# NUDT2 – Bis(5'-nucleosyl)-tetraphosphatase [asymmetrical] in Bos taurus

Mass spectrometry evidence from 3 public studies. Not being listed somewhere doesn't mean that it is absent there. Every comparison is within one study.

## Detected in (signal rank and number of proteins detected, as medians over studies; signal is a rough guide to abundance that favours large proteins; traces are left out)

• submandibular gland — #1400 of 3100 (1 study)
• sperm — #1400 of 2500 (1 study)
• anterior pituitary — #2500 of 3800 (1 study)